Phosphoglyceric acid

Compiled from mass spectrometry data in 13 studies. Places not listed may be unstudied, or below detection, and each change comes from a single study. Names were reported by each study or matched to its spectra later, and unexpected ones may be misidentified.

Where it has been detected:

* pancreas (Homo sapiens) [1 study]
* cerebrospinal fluid (Homo sapiens) [1 study]
* breast milk (Homo sapiens) [1 study]
* U2OS cells (Homo sapiens) [1 study]
* UOK262 cells (Homo sapiens) [1 study]
* prostate tumor xenograft (Homo sapiens with Mus musculus) [1 study]
* blood plasma (Homo sapiens) [1 study]
* CD8+ T cells (Mus musculus) [1 study]
* fetal brain (Mus musculus) [1 study]
* fetal heart (Mus musculus) [1 study]
* placenta (Mus musculus) [1 study]
* spleen B cells (Mus musculus) [1 study]
* cultured cells (Saccharomyces cerevisiae) [1 study]
* open ocean surface seawater (microbial community) [1 study]
* seawater (microbial community) [1 study]
* sea ice (microbial community) [1 study]

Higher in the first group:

* histone H3 H113N mutant vs wild type — Saccharomyces cerevisiae cells grown in synthetic complete medium — 1.6-fold (n=5)